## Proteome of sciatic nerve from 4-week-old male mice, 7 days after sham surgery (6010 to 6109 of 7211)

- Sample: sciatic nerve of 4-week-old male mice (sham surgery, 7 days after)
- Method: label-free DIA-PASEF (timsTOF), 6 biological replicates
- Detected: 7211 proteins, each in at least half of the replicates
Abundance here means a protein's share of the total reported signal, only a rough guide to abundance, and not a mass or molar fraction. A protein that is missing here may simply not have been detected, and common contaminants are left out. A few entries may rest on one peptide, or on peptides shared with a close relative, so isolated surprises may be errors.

{"Gene": "Atp7a", "Accession": "Q64430", "Protein": "Copper-transporting ATPase 1", "Share (ppm)": 8.1, "Detected in": "6/6"}
{"Gene": "Mark4", "Accession": "Q8CIP4", "Protein": "MAP/microtubule affinity-regulating kinase 4", "Share (ppm)": 8.1, "Detected in": "5/6"}
{"Gene": "Smarcal1", "Accession": "Q8BJL0", "Protein": "SWI/SNF-related matrix-associated actin-dependent regulator of chromatin subfamily A-like protein 1", "Share (ppm)": 8.1, "Detected in": "6/6"}
{"Gene": "Lbh", "Accession": "Q9CX60", "Protein": "Protein LBH", "Share (ppm)": 8.1, "Detected in": "4/6"}
{"Gene": "Eif2d", "Accession": "Q61211", "Protein": "Eukaryotic translation initiation factor 2D", "Share (ppm)": 8.1, "Detected in": "5/6"}
{"Gene": "Trmu", "Accession": "Q9DAT5", "Protein": "Mitochondrial tRNA-specific 2-thiouridylase 1", "Share (ppm)": 8.1, "Detected in": "6/6"}
{"Gene": "Usp16", "Accession": "Q99LG0", "Protein": "Ubiquitin carboxyl-terminal hydrolase 16", "Share (ppm)": 8.1, "Detected in": "5/6"}
{"Gene": "Srbd1", "Accession": "Q497V5", "Protein": "S1 RNA-binding domain-containing protein 1", "Share (ppm)": 8.1, "Detected in": "5/6"}
{"Gene": "Btbd1", "Accession": "P58544", "Protein": "BTB/POZ domain-containing protein 1", "Share (ppm)": 8.1, "Detected in": "5/6"}
{"Gene": "Agtrap", "Accession": "Q9WVK0", "Protein": "Type-1 angiotensin II receptor-associated protein", "Share (ppm)": 8, "Detected in": "5/6"}
{"Gene": "Tpbg", "Accession": "Q9Z0L0", "Protein": "Trophoblast glycoprotein", "Share (ppm)": 8, "Detected in": "3/6"}
{"Gene": "Metap1d", "Accession": "Q9CPW9", "Protein": "Methionine aminopeptidase 1D, mitochondrial", "Share (ppm)": 8, "Detected in": "5/6"}
{"Gene": "Ddx50", "Accession": "Q99MJ9", "Protein": "ATP-dependent RNA helicase DDX50", "Share (ppm)": 8, "Detected in": "6/6"}
{"Gene": "Phldb2", "Accession": "Q8K1N2", "Protein": "Pleckstrin homology-like domain family B member 2", "Share (ppm)": 8, "Detected in": "6/6"}
{"Gene": "Senp7", "Accession": "Q8BUH8", "Protein": "Sentrin-specific protease 7", "Share (ppm)": 8, "Detected in": "6/6"}
{"Gene": "Atg101", "Accession": "Q9D8Z6", "Protein": "Autophagy-related protein 101", "Share (ppm)": 8, "Detected in": "5/6"}
{"Gene": "Amfr", "Accession": "Q9R049", "Protein": "E3 ubiquitin-protein ligase AMFR", "Share (ppm)": 8, "Detected in": "6/6"}
{"Gene": "Lilrb3", "Accession": "Lilrb3", "Protein": "", "Share (ppm)": 8, "Detected in": "6/6"}
{"Gene": "Lmod1", "Accession": "Q8BVA4", "Protein": "Leiomodin-1", "Share (ppm)": 8, "Detected in": "4/6"}
{"Gene": "Ciao2a", "Accession": "Q9DCL2", "Protein": "Cytosolic iron-sulfur assembly component 2A", "Share (ppm)": 8, "Detected in": "6/6"}
{"Gene": "Tbp", "Accession": "P29037", "Protein": "TATA-box-binding protein", "Share (ppm)": 8, "Detected in": "6/6"}
{"Gene": "Nudt19", "Accession": "P11930", "Protein": "Acyl-coenzyme A diphosphatase NUDT19", "Share (ppm)": 8, "Detected in": "6/6"}
{"Gene": "Fgd5", "Accession": "Q80UZ0", "Protein": "FYVE, RhoGEF and PH domain-containing protein 5", "Share (ppm)": 8, "Detected in": "5/6"}
{"Gene": "Nrf1", "Accession": "Q9WU00", "Protein": "Nuclear respiratory factor 1", "Share (ppm)": 8, "Detected in": "6/6"}
{"Gene": "Snx11", "Accession": "Q91WL6", "Protein": "Sorting nexin-11", "Share (ppm)": 8, "Detected in": "5/6"}
{"Gene": "Ltbp3", "Accession": "Q61810", "Protein": "Latent-transforming growth factor beta-binding protein 3", "Share (ppm)": 7.9, "Detected in": "6/6"}
{"Gene": "Tjap1", "Accession": "Q9DCD5", "Protein": "Tight junction-associated protein 1", "Share (ppm)": 7.9, "Detected in": "5/6"}
{"Gene": "Cnot10", "Accession": "Q8BH15", "Protein": "CCR4-NOT transcription complex subunit 10", "Share (ppm)": 7.9, "Detected in": "6/6"}
{"Gene": "Mcfd2", "Accession": "Q8K5B2", "Protein": "Multiple coagulation factor deficiency protein 2 homolog", "Share (ppm)": 7.9, "Detected in": "3/6"}
{"Gene": "Nme7", "Accession": "Q9QXL8", "Protein": "Nucleoside diphosphate kinase homolog 7", "Share (ppm)": 7.9, "Detected in": "6/6"}
{"Gene": "Tanc1", "Accession": "Q0VGY8", "Protein": "Protein TANC1", "Share (ppm)": 7.9, "Detected in": "6/6"}
{"Gene": "Phka2", "Accession": "Q8BWJ3", "Protein": "Phosphorylase b kinase regulatory subunit alpha, liver isoform", "Share (ppm)": 7.9, "Detected in": "5/6"}
{"Gene": "Nat8l", "Accession": "Q3UGX3", "Protein": "N-acetylaspartate synthetase", "Share (ppm)": 7.9, "Detected in": "5/6"}
{"Gene": "Lin54", "Accession": "Q571G4", "Protein": "Protein lin-54 homolog", "Share (ppm)": 7.9, "Detected in": "3/6"}
{"Gene": "Acsbg1", "Accession": "Q99PU5", "Protein": "Long-chain-fatty-acid--CoA ligase ACSBG1", "Share (ppm)": 7.9, "Detected in": "6/6"}
{"Gene": "Nfya", "Accession": "P23708", "Protein": "Nuclear transcription factor Y subunit alpha", "Share (ppm)": 7.9, "Detected in": "3/6"}
{"Gene": "Morf4l2", "Accession": "Q9R0Q4", "Protein": "Mortality factor 4-like protein 2", "Share (ppm)": 7.9, "Detected in": "5/6"}
{"Gene": "Dusp12", "Accession": "Q9D0T2", "Protein": "Dual specificity protein phosphatase 12", "Share (ppm)": 7.9, "Detected in": "5/6"}
{"Gene": "Qtrt1", "Accession": "Q9JMA2", "Protein": "Queuine tRNA-ribosyltransferase catalytic subunit 1", "Share (ppm)": 7.9, "Detected in": "6/6"}
{"Gene": "Tyk2", "Accession": "Q9R117", "Protein": "Non-receptor tyrosine-protein kinase TYK2", "Share (ppm)": 7.9, "Detected in": "6/6"}
{"Gene": "Lrrc8d", "Accession": "Q8BGR2", "Protein": "Volume-regulated anion channel subunit LRRC8D", "Share (ppm)": 7.9, "Detected in": "6/6"}
{"Gene": "Ltf", "Accession": "P08071", "Protein": "Lactotransferrin", "Share (ppm)": 7.8, "Detected in": "3/6"}
{"Gene": "Bltp2", "Accession": "Q5SYL3", "Protein": "Bridge-like lipid transfer protein family member 2", "Share (ppm)": 7.8, "Detected in": "5/6"}
{"Gene": "Gzma", "Accession": "P11032", "Protein": "Granzyme A", "Share (ppm)": 7.8, "Detected in": "4/6"}
{"Gene": "Wdsub1", "Accession": "Q9D0I6", "Protein": "WD repeat, SAM and U-box domain-containing protein 1", "Share (ppm)": 7.8, "Detected in": "6/6"}
{"Gene": "Pus7l", "Accession": "Q8CE46", "Protein": "Pseudouridylate synthase PUS7L", "Share (ppm)": 7.8, "Detected in": "4/6"}
{"Gene": "Chd2", "Accession": "E9PZM4", "Protein": "Chromodomain-helicase-DNA-binding protein 2", "Share (ppm)": 7.8, "Detected in": "5/6"}
{"Gene": "Neo1", "Accession": "P97798", "Protein": "Neogenin", "Share (ppm)": 7.8, "Detected in": "6/6"}
{"Gene": "Rdh13", "Accession": "Q8CEE7", "Protein": "Retinol dehydrogenase 13", "Share (ppm)": 7.8, "Detected in": "6/6"}
{"Gene": "Xirp1", "Accession": "O70373", "Protein": "Xin actin-binding repeat-containing protein 1", "Share (ppm)": 7.8, "Detected in": "5/6"}
{"Gene": "Mgp", "Accession": "P19788", "Protein": "Matrix Gla protein", "Share (ppm)": 7.8, "Detected in": "4/6"}
{"Gene": "Sh3bp4", "Accession": "Q921I6", "Protein": "SH3 domain-binding protein 4", "Share (ppm)": 7.8, "Detected in": "6/6"}
{"Gene": "Slc35b4", "Accession": "Q8CIA5", "Protein": "Nucleotide sugar transporter SLC35B4", "Share (ppm)": 7.8, "Detected in": "6/6"}
{"Gene": "Gng3", "Accession": "P63216", "Protein": "Guanine nucleotide-binding protein G(I)/G(S)/G(O) subunit gamma-3", "Share (ppm)": 7.8, "Detected in": "4/6"}
{"Gene": "Ppp1r13b", "Accession": "Q62415", "Protein": "Apoptosis-stimulating of p53 protein 1", "Share (ppm)": 7.8, "Detected in": "6/6"}
{"Gene": "Slc7a2", "Accession": "P18581", "Protein": "Cationic amino acid transporter 2", "Share (ppm)": 7.8, "Detected in": "5/6"}
{"Gene": "Nos3", "Accession": "P70313", "Protein": "Nitric oxide synthase 3", "Share (ppm)": 7.8, "Detected in": "6/6"}
{"Gene": "Mtus1", "Accession": "Q5HZI1", "Protein": "Microtubule-associated tumor suppressor 1 homolog", "Share (ppm)": 7.8, "Detected in": "6/6"}
{"Gene": "Nacc1", "Accession": "Q7TSZ8", "Protein": "Nucleus accumbens-associated protein 1", "Share (ppm)": 7.8, "Detected in": "6/6"}
{"Gene": "Prkd2", "Accession": "Q8BZ03", "Protein": "Serine/threonine-protein kinase D2", "Share (ppm)": 7.8, "Detected in": "6/6"}
{"Gene": "Trim21", "Accession": "Q62191", "Protein": "E3 ubiquitin-protein ligase TRIM21", "Share (ppm)": 7.8, "Detected in": "6/6"}
{"Gene": "Acss3", "Accession": "Q14DH7", "Protein": "Acyl-CoA synthetase short-chain family member 3, mitochondrial", "Share (ppm)": 7.7, "Detected in": "5/6"}
{"Gene": "Traf6", "Accession": "P70196", "Protein": "TNF receptor-associated factor 6", "Share (ppm)": 7.7, "Detected in": "5/6"}
{"Gene": "Slc43a2", "Accession": "Q8CGA3", "Protein": "Large neutral amino acids transporter small subunit 4", "Share (ppm)": 7.7, "Detected in": "5/6"}
{"Gene": "Slc6a13", "Accession": "P31649", "Protein": "Sodium- and chloride-dependent GABA transporter 2", "Share (ppm)": 7.7, "Detected in": "4/6"}
{"Gene": "Slc25a33/Slc25a36", "Accession": "Q3TZX3", "Protein": "Solute carrier family 25 member 33", "Share (ppm)": 7.7, "Detected in": "4/6"}
{"Gene": "Fra10ac1", "Accession": "Q8BP78", "Protein": "Protein FRA10AC1 homolog", "Share (ppm)": 7.7, "Detected in": "6/6"}
{"Gene": "Zmynd11", "Accession": "Q8R5C8", "Protein": "Zinc finger MYND domain-containing protein 11", "Share (ppm)": 7.7, "Detected in": "6/6"}
{"Gene": "Ppp1r14a", "Accession": "Q91VC7", "Protein": "Protein phosphatase 1 regulatory subunit 14A", "Share (ppm)": 7.7, "Detected in": "4/6"}
{"Gene": "Daxx", "Accession": "O35613", "Protein": "Death domain-associated protein 6", "Share (ppm)": 7.7, "Detected in": "6/6"}
{"Gene": "Rbm5", "Accession": "Q91YE7", "Protein": "RNA-binding protein 5", "Share (ppm)": 7.7, "Detected in": "5/6"}
{"Gene": "Mrpl10", "Accession": "Q3TBW2", "Protein": "Large ribosomal subunit protein uL10m", "Share (ppm)": 7.7, "Detected in": "6/6"}
{"Gene": "Ppp4r4", "Accession": "Q8C0Y0", "Protein": "Serine/threonine-protein phosphatase 4 regulatory subunit 4", "Share (ppm)": 7.7, "Detected in": "6/6"}
{"Gene": "Abl2", "Accession": "Q4JIM5", "Protein": "Tyrosine-protein kinase ABL2", "Share (ppm)": 7.7, "Detected in": "6/6"}
{"Gene": "Steep1", "Accession": "Q8VDP2", "Protein": "STING ER exit protein", "Share (ppm)": 7.7, "Detected in": "6/6"}
{"Gene": "Clcn4", "Accession": "Q61418", "Protein": "H(+)/Cl(-) exchange transporter 4", "Share (ppm)": 7.7, "Detected in": "6/6"}
{"Gene": "Ddx47", "Accession": "Q9CWX9", "Protein": "Probable ATP-dependent RNA helicase DDX47", "Share (ppm)": 7.7, "Detected in": "6/6"}
{"Gene": "Ints4", "Accession": "Q8CIM8", "Protein": "Integrator complex subunit 4", "Share (ppm)": 7.7, "Detected in": "6/6"}
{"Gene": "Znf330", "Accession": "Q922H9", "Protein": "Zinc finger protein 330", "Share (ppm)": 7.7, "Detected in": "5/6"}
{"Gene": "Haus7", "Accession": "Q8BKT8", "Protein": "HAUS augmin-like complex subunit 7", "Share (ppm)": 7.7, "Detected in": "5/6"}
{"Gene": "Cyb561d2", "Accession": "Q9WUE3", "Protein": "Transmembrane reductase CYB561D2", "Share (ppm)": 7.7, "Detected in": "6/6"}
{"Gene": "Fn3k", "Accession": "Q9ER35", "Protein": "Fructosamine-3-kinase", "Share (ppm)": 7.7, "Detected in": "6/6"}
{"Gene": "Slc25a15", "Accession": "Q9WVD5", "Protein": "Mitochondrial ornithine transporter 1", "Share (ppm)": 7.7, "Detected in": "6/6"}
{"Gene": "Trip4", "Accession": "Q9QXN3", "Protein": "Activating signal cointegrator 1", "Share (ppm)": 7.7, "Detected in": "6/6"}
{"Gene": "Dkk3", "Accession": "Q9QUN9", "Protein": "Dickkopf-related protein 3", "Share (ppm)": 7.7, "Detected in": "6/6"}
{"Gene": "Pde4dip", "Accession": "Q80YT7", "Protein": "Myomegalin", "Share (ppm)": 7.7, "Detected in": "6/6"}
{"Gene": "Ppcdc", "Accession": "Q8BZB2", "Protein": "Phosphopantothenoylcysteine decarboxylase", "Share (ppm)": 7.7, "Detected in": "6/6"}
{"Gene": "Nudt10/Nudt11", "Accession": "P0C027", "Protein": "Diphosphoinositol polyphosphate phosphohydrolase 3-alpha", "Share (ppm)": 7.7, "Detected in": "6/6"}
{"Gene": "Nop9", "Accession": "Q8BMC4", "Protein": "Nucleolar protein 9", "Share (ppm)": 7.7, "Detected in": "6/6"}
{"Gene": "Adamtsl1", "Accession": "Q8BLI0", "Protein": "ADAMTS-like protein 1", "Share (ppm)": 7.7, "Detected in": "5/6"}
{"Gene": "Riok3", "Accession": "Q9DBU3", "Protein": "Serine/threonine-protein kinase RIO3", "Share (ppm)": 7.6, "Detected in": "6/6"}
{"Gene": "Vrk3", "Accession": "Q8K3G5", "Protein": "Serine/threonine-protein kinase VRK3", "Share (ppm)": 7.6, "Detected in": "6/6"}
{"Gene": "Patl1", "Accession": "Q3TC46", "Protein": "Protein PAT1 homolog 1", "Share (ppm)": 7.6, "Detected in": "6/6"}
{"Gene": "Slirp", "Accession": "Q9D8T7", "Protein": "SRA stem-loop-interacting RNA-binding protein, mitochondrial", "Share (ppm)": 7.6, "Detected in": "6/6"}
{"Gene": "Anapc10", "Accession": "Q8K2H6", "Protein": "Anaphase-promoting complex subunit 10", "Share (ppm)": 7.6, "Detected in": "5/6"}
{"Gene": "Dock3", "Accession": "Q8CIQ7", "Protein": "Dedicator of cytokinesis protein 3", "Share (ppm)": 7.6, "Detected in": "6/6"}
{"Gene": "Atp11c", "Accession": "Q9QZW0", "Protein": "Phospholipid-transporting ATPase 11C", "Share (ppm)": 7.6, "Detected in": "6/6"}
{"Gene": "Fbxo30", "Accession": "Q8BJL1", "Protein": "F-box only protein 30", "Share (ppm)": 7.6, "Detected in": "5/6"}
{"Gene": "Slc38a2", "Accession": "Q8CFE6", "Protein": "Sodium-coupled neutral amino acid symporter 2", "Share (ppm)": 7.6, "Detected in": "6/6"}
{"Gene": "Qrsl1", "Accession": "Q9CZN8", "Protein": "Glutamyl-tRNA(Gln) amidotransferase subunit A, mitochondrial", "Share (ppm)": 7.6, "Detected in": "5/6"}